A0A8V0ZNS2, Nuclear pore complex protein Nup93, Gallus gallus

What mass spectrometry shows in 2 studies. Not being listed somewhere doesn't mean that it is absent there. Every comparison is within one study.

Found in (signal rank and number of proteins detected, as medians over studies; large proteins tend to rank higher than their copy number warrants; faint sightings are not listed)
- DT40 cells [#960 of 4100 (1 study)]
- brain [#1600 of 6300 (1 study)]

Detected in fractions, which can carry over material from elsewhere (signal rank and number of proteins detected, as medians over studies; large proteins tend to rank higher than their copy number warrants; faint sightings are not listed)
- DT40 cells, chromatin [#520 of 4200 (1 study)]